== Plasmodium falciparum PF3D7_1313000, Ubiquitin-like protein nedd8 homologue, putative ==

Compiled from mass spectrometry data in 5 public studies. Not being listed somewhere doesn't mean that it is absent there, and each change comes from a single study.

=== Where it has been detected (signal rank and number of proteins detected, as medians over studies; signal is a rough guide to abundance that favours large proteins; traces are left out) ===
stage V gametocytes [#820 of 2300 (1 study)]
cultured cells (Plasmodium falciparum with Homo sapiens) [#1100 of 2600 (1 study)]
cultured cells [#1900 of 3900 (2 studies, 1700 to 2200)]
gametocytes [#2200 of 4700 (1 study)]
asexual blood stage (Plasmodium falciparum with Homo sapiens) [#3400 of 5900 (1 study)]